## Proteins detected in single untreated human U-2 OS osteosarcoma cells

Individual cells of the human osteosarcoma line U-2 OS were sorted by flow cytometry into 384-well plates, lysed with a mild detergent and digested in the well. They were then analysed by label-free data-independent mass spectrometry (diaPASEF). To recover more identifications, each single-cell run was searched together with higher-input ten-cell samples that act as a matching reference. These cells are the untreated controls of an interferon-gamma response experiment.

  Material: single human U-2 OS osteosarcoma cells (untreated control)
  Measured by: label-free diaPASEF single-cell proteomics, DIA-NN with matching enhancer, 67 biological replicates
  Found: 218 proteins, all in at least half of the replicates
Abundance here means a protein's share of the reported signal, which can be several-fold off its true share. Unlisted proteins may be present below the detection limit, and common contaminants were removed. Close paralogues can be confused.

Histone H2B type 1-D (H2BC5/H2BC1/H2BC14): 180000 ppm; Histone H2AX (H2AX/H2AC21): 170000 ppm; Histone H3.3 (H3-3A/H3-7): 70000 ppm; Vimentin (VIM): 40000 ppm; Histone H1.4 (H1-4/H1-2): 31000 ppm; Beta-actin-like protein 2 (ACTBL2): 17000 ppm; Heterogeneous nuclear ribonucleoproteins A2/B1 (HNRNPA2B1): 14000 ppm; Actin, cytoplasmic 1 (ACTB/ACTA2/ACTG1/…): 13000 ppm; Dehydrogenase/reductase SDR family member 2, mitochondrial (DHRS2): 12000 ppm; 60 kDa heat shock protein, mitochondrial (HSPD1): 10000 ppm; Histone H4 (H4C1): 9700 ppm; 10 kDa heat shock protein, mitochondrial (HSPE1): 9600 ppm; ATP synthase F(1) complex subunit alpha, mitochondrial (ATP5F1A): 9300 ppm; Histone H1.0 (H1-0): 8700 ppm; Glyceraldehyde-3-phosphate dehydrogenase (GAPDH): 8500 ppm; Histone H2A.Z (H2AZ1/H2AZ2): 8400 ppm; Heterogeneous nuclear ribonucleoproteins C1/C2 (HNRNPC): 6400 ppm; Prohibitin 1 (PHB1): 6200 ppm; Endoplasmin (HSP90B1): 6000 ppm; Stress-70 protein, mitochondrial (HSPA9): 5600 ppm; Plectin (PLEC): 5500 ppm; ATP synthase F(1) complex subunit beta, mitochondrial (ATP5F1B): 5200 ppm; Heterogeneous nuclear ribonucleoprotein U (HNRNPU): 5000 ppm; Prohibitin-2 (PHB2): 4800 ppm; ADP/ATP translocase 2 (SLC25A5): 4700 ppm.
Endoplasmic reticulum chaperone BiP (HSPA5): 4700 ppm; Lamin-B1 (LMNB1): 4500 ppm; ELAV-like protein 1 (ELAVL1): 4400 ppm; Histone H2B type 1-J (H2BC11/H2BC17/H2BC3/…): 4400 ppm; Neutral alpha-glucosidase AB (GANAB): 4300 ppm; Heterogeneous nuclear ribonucleoprotein A1 (HNRNPA1): 4300 ppm; Serine/arginine-rich splicing factor 3 (SRSF3): 4100 ppm; Non-selective voltage-gated ion channel VDAC2 (VDAC2): 4100 ppm; Annexin A2 (ANXA2): 3900 ppm; Core histone macro-H2A.1 (MACROH2A1): 3800 ppm; Prelamin-A/C (LMNA): 3800 ppm; Protein disulfide-isomerase A6 (PDIA6): 3600 ppm; Solute carrier family 25 member 3 (SLC25A3): 3500 ppm; Peptidyl-prolyl cis-trans isomerase B (PPIB): 3500 ppm; Elongation factor Tu, mitochondrial (TUFM): 3400 ppm; Integrin alpha-3 (ITGA3): 3100 ppm; Protein disulfide-isomerase A3 (PDIA3): 3100 ppm; Heterogeneous nuclear ribonucleoprotein A3 (HNRNPA3): 2900 ppm; Ras-related protein Rab-11A (RAB11A/RAB11B): 2900 ppm; Desmoplakin (DSP): 2900 ppm; Dolichyl-diphosphooligosaccharide--protein glycosyltransferase 48 kDa subunit (DDOST): 2800 ppm; Tubulin alpha-4A chain (TUBA4A): 2800 ppm; Serine/arginine-rich splicing factor 7 (SRSF7): 2700 ppm; Tubulin alpha-1B chain (TUBA1B/TUBA1C): 2700 ppm; Histone H1.2 (H1-2): 2700 ppm.
Protein disulfide-isomerase (P4HB): 2700 ppm; Trifunctional enzyme subunit beta, mitochondrial (HADHB): 2600 ppm; Elongation factor 1-alpha 1 (EEF1A1/EEF1A1P5): 2600 ppm; Malate dehydrogenase, mitochondrial (MDH2): 2500 ppm; Splicing factor, proline- and glutamine-rich (SFPQ): 2500 ppm; Serine hydroxymethyltransferase, mitochondrial (SHMT2): 2500 ppm; Histone H1.1 (H1-1): 2500 ppm; Lamin-B2 (LMNB2): 2500 ppm; Serpin H1 (SERPINH1): 2500 ppm; Arginase-1 (ARG1): 2400 ppm; Origin recognition complex subunit 1 (ORC1): 2400 ppm; Endoplasmic reticulum resident protein 29 (ERP29): 2200 ppm; Citrate synthase, mitochondrial (CS): 2200 ppm; Dolichyl-diphosphooligosaccharide--protein glycosyltransferase subunit 1 (RPN1): 2200 ppm; Histone H3-7 (H3-7): 2100 ppm; Leucine-rich repeat-containing protein 59 (LRRC59): 2100 ppm; Thioredoxin-dependent peroxide reductase, mitochondrial (PRDX3): 2000 ppm; Cytoskeleton-associated protein 4 (CKAP4): 2000 ppm; Cathepsin D (CTSD): 2000 ppm; ATP-dependent RNA helicase A (DHX9): 1900 ppm; Large ribosomal subunit protein uL30 (RPL7): 1900 ppm; Large ribosomal subunit protein eL6 (RPL6): 1900 ppm; Protein S100-A9 (S100A9): 1900 ppm; Translocon-associated protein subunit delta (SSR4): 1900 ppm; Small ribosomal subunit protein uS4 (RPS9): 1900 ppm.
Transferrin receptor protein 1 (TFRC): 1800 ppm; Heterogeneous nuclear ribonucleoprotein R (HNRNPR/SYNCRIP): 1800 ppm; Heterogeneous nuclear ribonucleoprotein L (HNRNPL): 1700 ppm; Large ribosomal subunit protein eL13 (RPL13): 1700 ppm; Sideroflexin-1 (SFXN1): 1700 ppm; Heterogeneous nuclear ribonucleoprotein M (HNRNPM): 1700 ppm; Ubiquitin-ribosomal protein eS31 fusion protein (RPS27A): 1700 ppm; Non-POU domain-containing octamer-binding protein (NONO): 1600 ppm; ATP synthase peripheral stalk subunit OSCP, mitochondrial (ATP5PO): 1600 ppm; Trifunctional enzyme subunit alpha, mitochondrial (HADHA): 1600 ppm; Non-selective voltage-gated ion channel VDAC1 (VDAC1): 1600 ppm; Integrin beta-1 (ITGB1): 1600 ppm; RNA-binding protein Raly (RALY): 1600 ppm; Small ribosomal subunit protein eS8 (RPS8): 1600 ppm; SRA stem-loop-interacting RNA-binding protein, mitochondrial (SLIRP): 1600 ppm; Nucleophosmin (NPM1): 1600 ppm; Aspartate aminotransferase, mitochondrial (GOT2): 1500 ppm; Heat shock protein 75 kDa, mitochondrial (TRAP1): 1500 ppm; Putative cytochrome b-c1 complex subunit Rieske-like protein 1 (UQCRFS1P1/UQCRFS1): 1500 ppm; Cytochrome c oxidase subunit 5A, mitochondrial (COX5A): 1500 ppm; Large ribosomal subunit protein uL11 (RPL12): 1500 ppm; Pyruvate kinase PKM (PKM): 1400 ppm; Heterogeneous nuclear ribonucleoprotein H3 (HNRNPH3): 1400 ppm; Large ribosomal subunit protein eL8 (RPL7A): 1400 ppm; Matrin-3 (MATR3): 1400 ppm.
Small ribosomal subunit protein uS3 (RPS3): 1400 ppm; Amino acid transporter heavy chain SLC3A2 (SLC3A2): 1400 ppm; Heat shock cognate 71 kDa protein (HSPA8): 1400 ppm; Leucine-rich PPR motif-containing protein, mitochondrial (LRPPRC): 1400 ppm; Large ribosomal subunit protein uL4 (RPL4): 1300 ppm; Nestin (NES): 1300 ppm; RNA-binding motif protein, X chromosome (RBMX): 1300 ppm; Small ribosomal subunit protein eS7 (RPS7): 1300 ppm; Heterogeneous nuclear ribonucleoprotein D0 (HNRNPD): 1300 ppm; Large ribosomal subunit protein eL22 (RPL22): 1300 ppm; ATP synthase F(0) complex subunit e, mitochondrial (ATP5ME): 1300 ppm; Heat shock protein beta-1 (HSPB1): 1300 ppm; Ras-related protein Rab-7a (RAB7A): 1300 ppm; Protein disulfide-isomerase A4 (PDIA4): 1300 ppm; Transitional endoplasmic reticulum ATPase (VCP): 1300 ppm; Small ribosomal subunit protein eS4, X isoform (RPS4X): 1200 ppm; DNA topoisomerase 2-alpha (TOP2A): 1200 ppm; Small ribosomal subunit protein uS15 (RPS13): 1200 ppm; Polypyrimidine tract-binding protein 1 (PTBP1): 1200 ppm; Large ribosomal subunit protein eL18 (RPL18): 1200 ppm; Transformer-2 protein homolog beta (TRA2B): 1200 ppm; Cytochrome c oxidase subunit 2 (MT-CO2): 1200 ppm; Large ribosomal subunit protein uL15 (RPL27A): 1200 ppm; Probable ATP-dependent RNA helicase DDX5 (DDX5): 1200 ppm; Mucin-like protein 1 (MUCL1): 1100 ppm.
Transmembrane emp24 domain-containing protein 10 (TMED10): 1100 ppm; Large ribosomal subunit protein eL15 (RPL15): 1100 ppm; NADPH:adrenodoxin oxidoreductase, mitochondrial (FDXR): 1100 ppm; Bifunctional methylenetetrahydrofolate dehydrogenase/cyclohydrolase, mitochondrial (MTHFD2): 1100 ppm; ATP synthase F(1) complex subunit gamma, mitochondrial (ATP5F1C): 1100 ppm; Aconitate hydratase, mitochondrial (ACO2): 1100 ppm; Membrane-associated progesterone receptor component 1 (PGRMC1): 1100 ppm; Delta-1-pyrroline-5-carboxylate synthase (ALDH18A1): 1100 ppm; Large ribosomal subunit protein uL3 (RPL3): 1000 ppm; Heterogeneous nuclear ribonucleoprotein H (HNRNPH1/HNRNPH2): 1000 ppm; Nucleolin (NCL): 990 ppm; Adipocyte plasma membrane-associated protein (APMAP): 980 ppm; Tubulin beta chain (TUBB/TUBB4B/TUBB3/…): 960 ppm; Ubiquitin-like FUBI-ribosomal protein eS30 fusion protein (FAU): 950 ppm; Cytochrome b-c1 complex subunit 1, mitochondrial (UQCRC1): 940 ppm; Alpha-enolase (ENO1): 910 ppm; NAD(P) transhydrogenase, mitochondrial (NNT): 910 ppm; Serine/arginine-rich splicing factor 1 (SRSF1): 910 ppm; Poly [ADP-ribose] polymerase 1 (PARP1): 900 ppm; Large ribosomal subunit protein uL10 (RPLP0): 900 ppm; Transcription factor A, mitochondrial (TFAM): 890 ppm; Large ribosomal subunit protein uL2 (RPL8): 880 ppm; Junction plakoglobin (JUP): 860 ppm; Large ribosomal subunit protein eL14 (RPL14): 850 ppm; Cytochrome c oxidase subunit 6C (COX6C): 840 ppm.
3-hydroxyacyl-CoA dehydrogenase type-2 (HSD17B10): 830 ppm; Clathrin heavy chain 1 (CLTC): 830 ppm; Acetyl-CoA acetyltransferase, mitochondrial (ACAT1): 830 ppm; Very long-chain specific acyl-CoA dehydrogenase, mitochondrial (ACADVL): 830 ppm; Membrane-associated progesterone receptor component 2 (PGRMC2): 810 ppm; Zinc-alpha-2-glycoprotein (AZGP1): 790 ppm; Heterogeneous nuclear ribonucleoprotein A0 (HNRNPA0): 780 ppm; Cytochrome c oxidase subunit 4 isoform 1, mitochondrial (COX4I1): 780 ppm; rRNA 2'-O-methyltransferase fibrillarin (FBL): 780 ppm; Large ribosomal subunit protein uL1 (RPL10A): 780 ppm; Electron transfer flavoprotein subunit beta (ETFB): 780 ppm; Emerin (EMD): 740 ppm; Peroxisomal multifunctional enzyme type 2 (HSD17B4): 730 ppm; Nucleolar RNA helicase 2 (DDX21): 710 ppm; Large ribosomal subunit protein uL5 (RPL11): 710 ppm; Histone H1.10 (H1-10): 710 ppm; ATP synthase F(0) complex subunit g, mitochondrial (ATP5MG): 700 ppm; Ras-related protein Rab-10 (RAB10): 700 ppm; Small ribosomal subunit protein eS25 (RPS25): 690 ppm; Unconventional myosin-Ic (MYO1C): 680 ppm; Glucosidase 2 subunit beta (PRKCSH): 680 ppm; Large ribosomal subunit protein uL23 (RPL23A): 680 ppm; Cytochrome b-c1 complex subunit 2, mitochondrial (UQCRC2): 670 ppm; Cytochrome c oxidase subunit 5B, mitochondrial (COX5B): 670 ppm; Glutamate dehydrogenase 1, mitochondrial (GLUD1): 650 ppm.
Calreticulin (CALR): 650 ppm; Myosin-9 (MYH9): 630 ppm; Small ribosomal subunit protein uS11 (RPS14): 620 ppm; Malectin (MLEC): 600 ppm; Thioredoxin-related transmembrane protein 1 (TMX1): 590 ppm; Heat shock 70 kDa protein 6 (HSPA6): 570 ppm; Ribosomal L1 domain-containing protein 1 (RSL1D1): 560 ppm; CD166 antigen (ALCAM): 560 ppm; Procollagen-lysine,2-oxoglutarate 5-dioxygenase 1 (PLOD1): 560 ppm; Extended synaptotagmin-1 (ESYT1): 550 ppm; Eukaryotic initiation factor 4A-III (EIF4A3): 540 ppm; Delta(14)-sterol reductase LBR (LBR): 530 ppm; Sodium/potassium-transporting ATPase subunit alpha-1 (ATP1A1): 530 ppm; Heterogeneous nuclear ribonucleoprotein K (HNRNPK): 530 ppm; Aldehyde dehydrogenase X, mitochondrial (ALDH1B1): 500 ppm; Catalase (CAT): 470 ppm; Serine/threonine-protein phosphatase PGAM5, mitochondrial (PGAM5): 460 ppm; Small ribosomal subunit protein uS8 (RPS15A): 460 ppm; Non-selective voltage-gated ion channel VDAC3 (VDAC3): 450 ppm; Probable ATP-dependent RNA helicase DDX27 (DDX27): 450 ppm; Interleukin enhancer-binding factor 3 (ILF3): 450 ppm; GTP-binding nuclear protein Ran (RAN): 440 ppm; Calnexin (CANX): 430 ppm; Isocitrate dehydrogenase [NAD] subunit alpha, mitochondrial (IDH3A): 430 ppm; Dolichyl-diphosphooligosaccharide--protein glycosyltransferase subunit DAD1 (DAD1): 420 ppm.
Small ribosomal subunit protein uS12 (RPS23): 410 ppm; Delta(3,5)-Delta(2,4)-dienoyl-CoA isomerase, mitochondrial (ECH1): 400 ppm; Small ribosomal subunit protein uS17 (RPS11): 370 ppm; Dolichyl-diphosphooligosaccharide--protein glycosyltransferase subunit 2 (RPN2): 370 ppm; ATP synthase F(0) complex subunit f, mitochondrial (ATP5MF): 370 ppm; Mitochondrial import receptor subunit TOM70 (TOMM70): 360 ppm; Small ribosomal subunit protein eS19 (RPS19): 360 ppm; Small ribosomal subunit protein bS1m (MRPS28): 360 ppm; Alpha-aminoadipic semialdehyde dehydrogenase (ALDH7A1): 350 ppm; Polyadenylate-binding protein 2 (PABPN1): 350 ppm; Collagen alpha-1(I) chain (COL1A1): 340 ppm; Electrogenic aspartate/glutamate antiporter SLC25A13, mitochondrial (SLC25A13): 340 ppm; Transformer-2 protein homolog alpha (TRA2A): 320 ppm; ATP-dependent RNA helicase DDX18 (DDX18): 310 ppm; FACT complex subunit SSRP1 (SSRP1): 310 ppm; pre-rRNA 2'-O-ribose RNA methyltransferase FTSJ3 (FTSJ3): 310 ppm; Ragulator complex protein LAMTOR1 (LAMTOR1): 280 ppm; Aldehyde dehydrogenase, mitochondrial (ALDH2): 270 ppm.

Core and linker histones lead the list, followed by vimentin, actin, hnRNP RNA-binding proteins and the mitochondrial chaperonin HSPD1 with its partner HSPE1. The prominence of vimentin fits the mesenchymal character of osteosarcoma cells. Values are each protein's share of total measured protein intensity, not absolute amounts. The replicates are individual cells of one cell line, not independent cultures or donors.